## Macaca mulatta SERPINA12, Serpin family A member 12

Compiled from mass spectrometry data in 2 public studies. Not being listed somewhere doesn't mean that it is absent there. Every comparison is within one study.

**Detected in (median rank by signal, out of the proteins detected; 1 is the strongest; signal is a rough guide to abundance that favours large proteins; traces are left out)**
skin of back  no. 3400 of 5300 (1 study)

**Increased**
albumin-depleted amniotic fluid from pregnant rhesus macaques; gestation day 110 vs day 85: 5.1x (n=7)
albumin-depleted amniotic fluid from pregnant rhesus macaques; gestation day 135 vs day 85: 3.3x (n=7)